# upp Uracil phosphoribosyltransferase, Enterococcus faecalis

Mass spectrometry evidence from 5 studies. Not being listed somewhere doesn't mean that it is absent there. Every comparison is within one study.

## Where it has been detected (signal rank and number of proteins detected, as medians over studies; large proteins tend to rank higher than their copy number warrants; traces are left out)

biofilm (Proteus mirabilis with Enterococcus faecalis) — no. 61 of 5000 (1 study)
cultured cells — no. 130 of 1700 (3 studies, 100 to 180)

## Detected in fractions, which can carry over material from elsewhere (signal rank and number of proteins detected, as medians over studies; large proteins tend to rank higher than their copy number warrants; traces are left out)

cultured cells, soluble fraction — no. 100 of 1500 (1 study)